## iraP Anti-adapter protein IraP in Escherichia coli

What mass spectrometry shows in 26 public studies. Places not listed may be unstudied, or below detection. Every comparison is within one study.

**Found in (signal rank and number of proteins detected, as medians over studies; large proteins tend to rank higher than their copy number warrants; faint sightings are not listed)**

- biofilm	rank 660 of 1800 (1 study)
- cultured cells	rank 910 of 2000 (20 studies, middle half 780 to 1100)
- cultured cells (Escherichia coli with Escherichia virus T7)	rank 1500 of 2700 (1 study)
- cultured cells (Escherichia coli with Escherichia phage hildybeyeler)	rank 1500 of 2400 (1 study)

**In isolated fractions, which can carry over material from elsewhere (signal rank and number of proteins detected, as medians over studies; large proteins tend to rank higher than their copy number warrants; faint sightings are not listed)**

- cultured cells, insoluble fraction	rank 260 of 2100 (1 study)
- cultured cells, soluble fraction	rank 540 of 2100 (1 study)

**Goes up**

- L31 deletion vs wild type [Escherichia coli K-12 MG1655 cells]: 2.8x (n=3)
- fur deletion vs wild type, anaerobic growth [uropathogenic Escherichia coli CFT073 cells grown in MOPS glucose minimal medium]: 2x (n=3)
- aerobic vs anaerobic growth, wild type [uropathogenic Escherichia coli CFT073 cells grown in MOPS glucose minimal medium]: 2.9x (n=3)
- tolC ybjP double deletion vs wild type, exponential phase [Escherichia coli BW25113 cells grown in Mueller Hinton broth, exponential phase]: 5.8x (n=3)
- tolC ybjP double deletion vs wild type, stationary phase [Escherichia coli BW25113 cells grown in Mueller Hinton broth, stationary phase]: 2.5x (n=3)

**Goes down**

- reduced CM-AMP1 (sub-lethal) vs untreated [Escherichia coli K-12 cultures]: 1.9x (n=5)
- nitroxoline-resistant mutant M1 vs wild type [Escherichia coli ATCC 25922 grown to early stationary phase in Mueller-Hinton broth]: 2.3x (n=4)
- nitroxoline-resistant mutant M7 vs wild type [Escherichia coli ATCC 25922 grown to early stationary phase in Mueller-Hinton broth]: 5.4x (n=4)
- nitroxoline-resistant mutant M10 vs wild type [Escherichia coli ATCC 25922 grown to early stationary phase in Mueller-Hinton broth]: 4.3x (n=4)
- corramycin (0.125x MIC) vs DMSO [Escherichia coli ATCC 25922 cells grown in LB to early stationary phase]: 3.5x (n=4)
- glucose plus casamino acids vs glucose only, wild type [Escherichia coli BW25113 cells grown in M9 minimal medium]: 1.5x (n=3)
- glucose plus casamino acids vs glucose only, argR deletion [Escherichia coli BW25113 cells grown in M9 minimal medium]: 1.6x (n=3)
- glucose plus casamino acids vs glucose only, strain LY177 [Escherichia coli cells grown in M9 minimal medium]: quantified only in LY177 glucose (n=3)

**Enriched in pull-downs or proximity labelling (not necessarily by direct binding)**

- RpoB-SPA pull-down vs untagged K12 mock pull-down [anti-FLAG pull-downs from Escherichia coli K12 lysate with TEV elution]: 2.9x (n=3, technical repeats)